Title: Chaperone protein dnaJ 50 (C50) in Arabidopsis thaliana [Q8GUN6]

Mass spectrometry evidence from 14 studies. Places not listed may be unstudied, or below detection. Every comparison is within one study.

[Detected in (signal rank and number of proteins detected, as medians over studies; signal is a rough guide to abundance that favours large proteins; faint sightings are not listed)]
• mature pollen [rank 1400 of 3700 (1 study)]
• whole plant [rank 2600 of 6300 (3 studies, 1700 to 3800)]
• root [rank 2800 of 7600 (3 studies, 2300 to 3100)]
• cell suspension culture [rank 2600 of 4800 (1 study)]
• seed [rank 3500 of 7800 (1 study)]
• seedling [rank 2900 of 5200 (4 studies, 1600 to 3400)]
• shoot [rank 3500 of 6100 (2 studies, 3400 to 3600)]

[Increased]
• Arabidopsis thaliana plants; nitrogen starvation vs control with nitrogen, in atg7 knockout: 2.4-fold (n=4)

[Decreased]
• seeds of Arabidopsis thaliana accession Cvi-0 vs seeds of Arabidopsis thaliana accession Col-0; Cvi-0 vs Col-0, imbibed seeds, polysomal fraction: 2.1-fold (n=3)

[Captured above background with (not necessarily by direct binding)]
• streptavidin pull-downs from roots of Arabidopsis thaliana seedlings fed biotin; CASP1-TurboID vs cytosolic TurboID: quantified only in CASP1-TurboID (n=3)
• streptavidin pull-downs from roots of Arabidopsis thaliana seedlings fed biotin; CASP1-TurboID vs plasma membrane TurboID (SYP122): quantified only in CASP1-TurboID (n=3)